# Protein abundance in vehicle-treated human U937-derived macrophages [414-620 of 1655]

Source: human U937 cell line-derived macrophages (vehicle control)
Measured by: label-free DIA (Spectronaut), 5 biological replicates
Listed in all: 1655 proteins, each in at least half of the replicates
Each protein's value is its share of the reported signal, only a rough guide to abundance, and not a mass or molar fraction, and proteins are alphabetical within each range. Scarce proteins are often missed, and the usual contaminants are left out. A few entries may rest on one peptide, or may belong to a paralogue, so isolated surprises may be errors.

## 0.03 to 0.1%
AARS1 (Alanine--tRNA ligase, cytoplasmic); ACTR3 (Actin-related protein 3); AHCY (Adenosylhomocysteinase); ANP32B (Acidic leucine-rich nuclear phosphoprotein 32 family member B); ANP32E (Acidic leucine-rich nuclear phosphoprotein 32 family member E); AP1B1 (AP-1 complex subunit beta-1); ARHGAP4 (Rho GTPase activating protein 4, isoform CRA_c); ARSA (Arylsulfatase A); ASNA1; ATG7 (Ubiquitin-like modifier-activating enzyme ATG7); ATP6V1D (V-type proton ATPase subunit D); BLVRA (Biliverdin reductase A); CAD (CAD protein); CAND1 (Cullin-associated NEDD8-dissociated protein 1); CAT (Catalase); CBR1 (Carbonyl reductase); CBX3 (Chromobox protein homolog 3); CCDC124 (Coiled-coil domain-containing protein 124); CIRBP (Cold inducible RNA binding protein, isoform CRA_c); CPOX (Oxygen-dependent coproporphyrinogen-III oxidase, mitochondrial); DDX18 (ATP-dependent RNA helicase DDX18); DDX39A (ATP-dependent RNA helicase DDX39A); DHCR7 (7-dehydrocholesterol reductase); DNAJC2 (DnaJ homolog subfamily C member 2); DSTN (Destrin); DYNC1H1 (Cytoplasmic dynein 1 heavy chain 1); EIF1 (Eukaryotic translation initiation factor 1); EIF1AY (Eukaryotic translation initiation factor 1A, Y-chromosomal); EIF2S1 (Eukaryotic translation initiation factor 2 subunit 1).
EIF3E (Eukaryotic translation initiation factor 3 subunit E); EIF4G2 (Eukaryotic translation initiation factor 4 gamma 2); ELMO1 (Engulfment and cell motility protein 1); ESYT2 (Extended synaptotagmin-2); FNTA (Farnesyltransferase, CAAX box, alpha, isoform CRA_c); G6PD (Glucose-6-phosphate 1-dehydrogenase); GART (Trifunctional purine biosynthetic protein adenosine-3); GRB2 (Growth factor receptor-bound protein 2); GTF3C5 (General transcription factor 3C polypeptide 5); H1-10 (Histone H1.10); HEXB (Beta-hexosaminidase subunit beta); HK1 (Hexokinase-1); HLA-B (HLA class I histocompatibility antigen, B alpha chain); HSD17B11 (Estradiol 17-beta-dehydrogenase 11); HSP90AA1 (Heat shock protein HSP 90-alpha); HSPA5 (Endoplasmic reticulum chaperone BiP); HSPH1 (Heat shock protein 105 kDa); IDH2 (Isocitrate dehydrogenase [NADP], mitochondrial); ILF3 (Interleukin enhancer-binding factor 3); KARS1 (Lysine--tRNA ligase); LAP3 (Cytosol aminopeptidase); LUC7L2 (Putative RNA-binding protein Luc7-like 2); LUC7L3 (Luc7-like protein 3); LYN (Tyrosine-protein kinase Lyn); MSH2 (DNA mismatch repair protein); MTDH (Protein LYRIC); MYO1G (Unconventional myosin-Ig); NAPB (Beta-soluble NSF attachment protein); NCEH1 (Neutral cholesterol ester hydrolase 1).
NDUFA9 (NADH dehydrogenase [ubiquinone] 1 alpha subcomplex subunit 9, mitochondrial); NDUFS3 (NADH dehydrogenase [ubiquinone] iron-sulfur protein 3, mitochondrial); NONO (Non-POU domain-containing octamer-binding protein); NOP56 (Nucleolar protein 56); NOP58 (Nucleolar protein 58); NT5C2 (Cytosolic purine 5'-nucleotidase); NUP62 (Nuclear pore glycoprotein p62); OGA (Protein O-GlcNAcase); OGDH (2-oxoglutarate dehydrogenase, mitochondrial); PCBP1 (Poly(rC)-binding protein 1); PCNA (Proliferating cell nuclear antigen); PCYOX1L (Prenylcysteine oxidase-like); PEF1 (Peflin); PELP1 (Proline-, glutamic acid- and leucine-rich protein 1); PEPD (Xaa-Pro dipeptidase); PFKL (ATP-dependent 6-phosphofructokinase, liver type); PHGDH (D-3-phosphoglycerate dehydrogenase); PLEK (Pleckstrin); PPT1 (Palmitoyl-protein thioesterase 1); PRPF38B (PRP38 pre-mRNA processing factor 38 (Yeast) domain containing B, isoform CRA_b); PRPF8 (Pre-mRNA-processing-splicing factor 8); PSMB5 (Proteasome subunit beta type-5); PSMD1 (26S proteasome non-ATPase regulatory subunit 1); PSMD6 (26S proteasome non-ATPase regulatory subunit 6); PSME2 (Proteasome activator complex subunit 2); PUS1 (tRNA pseudouridine synthase A, mitochondrial); RAB11B (Ras-related protein Rab-11B); RAB27A (Ras-related protein Rab-27A); RAB44 (Ras-related protein Rab-44).
RASAL3 (RAS protein activator like-3); RBM15 (Putative RNA-binding protein 15); RBM8A (RNA-binding protein 8A); RNH1 (Ribonuclease inhibitor); RPL10A (Large ribosomal subunit protein uL1); RPL13 (60S ribosomal protein L13); RPL15 (Ribosomal protein L15); RPL24 (60S ribosomal protein L24); RPL27A (60S ribosomal protein L27a); RPL28 (60S ribosomal protein L28); RPS26 (Small ribosomal subunit protein eS26); RRP12 (RRP12-like protein); RTRAF (RNA transcription, translation and transport factor protein); RUVBL1 (RuvB-like helicase); SART3 (Squamous cell carcinoma antigen recognized by T-cells 3); SEC23B (Protein transport protein Sec23B); SERPINB8 (Serpin B8); SF3B3 (Splicing factor 3B subunit 3); SHMT2 (Serine hydroxymethyltransferase, mitochondrial); SLC25A3 (Phosphate carrier protein, mitochondrial); SMCHD1 (Structural maintenance of chromosomes flexible hinge domain-containing protein 1); SNRPA1 (Small nuclear ribonucleoprotein polypeptide A', isoform CRA_a); SNRPD3 (Small nuclear ribonucleoprotein Sm D3); SNX6 (Sorting nexin); SPCS3 (Signal peptidase complex subunit 3); STAT1 (Signal transducer and activator of transcription); SUPT16H (FACT complex subunit SPT16); SYMPK (Symplekin); SYNE3 (Nesprin-3).
TALDO1 (Transaldolase); TBC1D9B (TBC1 domain family member 9B); TCP1 (T-complex protein 1 subunit alpha); TIMM44 (Mitochondrial import inner membrane translocase subunit TIM44); TIMM50 (Mitochondrial import inner membrane translocase subunit TIM50); TPR (Nucleoprotein TPR); TRIM23 (E3 ubiquitin-protein ligase TRIM23); TSR1 (Pre-rRNA-processing protein TSR1 homolog); TXNRD1 (Thioredoxin reductase 1, cytoplasmic); UBAP2L (Ubiquitin-associated protein 2-like); UBE2L6 (Ubiquitin/ISG15-conjugating enzyme E2 L6); UNC45A (Protein unc-45 homolog A); VDAC1 (Non-selective voltage-gated ion channel VDAC1); XPO1 (Exportin-1); XPOT (Exportin-T); YARS (Tyrosine--tRNA ligase); YWHAQ (14-3-3 protein theta).

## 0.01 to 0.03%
A0A0B4J269 (Melanocyte-stimulating hormone receptor); ABCD1 (ATP-binding cassette sub-family D member 1); ABCF1 (ATP-binding cassette sub-family F member 1); ACTR2 (ARP2 actin-related protein 2 homolog (Yeast), isoform CRA_d); ADA2 (Adenosine deaminase 2); ADAR (Double-stranded RNA-specific adenosine deaminase); AP3B2 (AP-3 complex subunit beta-2); ARHGEF6 (Rho guanine nucleotide exchange factor 6); ASS1 (Argininosuccinate synthase); ATP6V1A (V-type proton ATPase catalytic subunit A); BUD31 (Protein BUD31 homolog); CAPRIN1 (Caprin-1).
CASP8 (Caspase-8); CDC5L (Cell division cycle 5-like protein); CPNE8 (Copine-8); CTPS1 (CTP synthase 1); DDX17 (Probable ATP-dependent RNA helicase DDX17); DOCK2 (Dedicator of cytokinesis protein 2); EDF1 (Endothelial differentiation-related factor 1); EPRS1 (Bifunctional glutamate/proline--tRNA ligase); FIS1 (Mitochondrial fission 1 protein); FLAD1 (FAD synthase); GFPT1 (Glutamine--fructose-6-phosphate aminotransferase [isomerizing] 1); GLG1 (Golgi apparatus protein 1).
GNL3 (Guanine nucleotide-binding protein-like 3); GRPEL1 (GrpE protein homolog 1, mitochondrial); H2BC12 (Histone H2B type 1-K); HARS (Histidine--tRNA ligase, cytoplasmic); HBS1L (HBS1-like protein); HNRNPU (Heterogeneous nuclear ribonucleoprotein U); HPCAL1 (Hippocalcin-like protein 1); ITGB2 (Integrin beta); KDM3B (Lysine-specific demethylase 3B); LDAH (Lipid droplet-associated hydrolase); MAT2B (Methionine adenosyltransferase 2 subunit beta); MCTS1 (Malignant T-cell-amplified sequence 1).
MYDGF (Myeloid-derived growth factor); MYLK (Myosin light chain kinase, smooth muscle); NCLN (Nicalin); NIF3L1 (NIF3-like protein 1); NPEPPS (Aminopeptidase); NUP37 (Nucleoporin Nup37); PDS5A (Sister chromatid cohesion protein PDS5 homolog A); POMP (Chromosome 13 open reading frame 12, isoform CRA_a); PPIL4 (Peptidyl-prolyl cis-trans isomerase-like 4); PPM1G (Protein phosphatase 1G); PPP1CA (Serine/threonine-protein phosphatase); PPP5C (Serine/threonine-protein phosphatase).
PRMT1 (Protein arginine N-methyltransferase 1); PSME1 (Proteasome activator complex subunit 1); PYGB (Glycogen phosphorylase, brain form); RACK1 (Receptor of-activated protein C kinase 1); RALA (Ras-related protein Ral-A); RIOK2 (Serine/threonine-protein kinase RIO2); RPS16 (40S ribosomal protein S16); SCAF8 (Protein SCAF8); SF3A3 (Splicing factor 3A subunit 3); SLC1A5 (Neutral amino acid transporter B(0)); SNRNP40 (U5 small nuclear ribonucleoprotein 40 kDa protein); SRP9 (Signal recognition particle 9 kDa protein).
SRSF7 (Serine/arginine-rich-splicing factor 7); TBXAS1 (HCG14925, isoform CRA_b); THOC2 (THO complex subunit 2); THUMPD1 (THUMP domain-containing protein 1); TNFAIP2 (Tumor necrosis factor alpha-induced protein 2); TOR2A (Torsin-2A); TRIP12 (E3 ubiquitin-protein ligase TRIP12); TXNDC5 (Thioredoxin domain-containing protein 5); U2AF1L5 (Splicing factor U2AF 35 kDa subunit); UAP1L1 (UDP-N-acetylhexosamine pyrophosphorylase-like protein 1); VPS35 (Vacuolar protein sorting-associated protein 35); XPO5 (Exportin-5).
YWHAG (14-3-3 protein gamma); ZC3H15 (Zinc finger CCCH domain-containing protein 15).